**Arabidopsis thaliana MSI1 Histone-binding protein MSI1 [O22467]**

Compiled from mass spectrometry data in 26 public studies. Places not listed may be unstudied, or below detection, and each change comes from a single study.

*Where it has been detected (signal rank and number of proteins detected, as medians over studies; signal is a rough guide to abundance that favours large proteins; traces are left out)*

- cell suspension culture	no. 1100 of 4800 (1 study)
- mature pollen	no. 1300 of 3700 (1 study)
- cultured cells	no. 2100 of 5100 (2 studies, 1800 to 2300)
- root	no. 2400 of 6600 (5 studies, 1800 to 3700)
- shoot	no. 2600 of 4400 (3 studies, 2300 to 3900)
- seedling	no. 2900 of 5400 (9 studies, middle half 2200 to 3300)
- seed	no. 3600 of 7800 (1 study)

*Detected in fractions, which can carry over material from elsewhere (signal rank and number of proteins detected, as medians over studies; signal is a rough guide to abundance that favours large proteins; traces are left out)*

- leaf nuclei, nuclear extract	no. 160 of 1600 (1 study)
- cell suspension culture, soluble fraction	no. 840 of 6000 (1 study)

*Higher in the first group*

- Arabidopsis thaliana plants | carbon starvation vs control with carbon, in atg8 nine-gene mutant | quantified only in atg8 carbon starvation (n=4)

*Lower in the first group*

- Arabidopsis thaliana plants | nitrogen starvation vs control with nitrogen, in atg5 knockout | 8.2-fold (n=4)

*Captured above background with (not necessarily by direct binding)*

- anti-GFP pull-downs from whole inflorescences of Arabidopsis thaliana | CLF-GFP pull-down vs wild-type control without GFP | quantified only in CLF-GFP (n=3)
- anti-GFP pull-downs from whole inflorescences of Arabidopsis thaliana | SWN-GFP pull-down vs wild-type control without GFP | quantified only in SWN-GFP (n=3)
- anti-GFP pull-downs from nuclei-enriched extracts of leaves of transgenic Arabidopsis thaliana plants | TRB1-GFP pull-down vs EDS1-GFP background control | 2.1-fold (n=3)
- anti-GFP pull-downs from nuclei-enriched extracts of leaves of transgenic Arabidopsis thaliana plants | TRB3-GFP pull-down vs EDS1-GFP background control | 2.3-fold (n=3)
- streptavidin pull-downs from biotin-treated 7-day-old Arabidopsis thaliana seedlings | GBPL3-TurboID-3HA pull-down vs wild-type control pull-down | quantified only in GBPL3 bait (n=2)
- streptavidin pull-downs from one-week-old Arabidopsis thaliana seedlings | CRWN3-TurboID pull-down vs wild-type control | quantified only in CRWN3 bait (n=3)
- biotin-labelled streptavidin pull-downs from transgenic Arabidopsis thaliana seedlings expressing nuclear TurboID-YFP | histone H2B-TurboID pull-down vs nuclear TurboID-YFP control | 3-fold (n=3)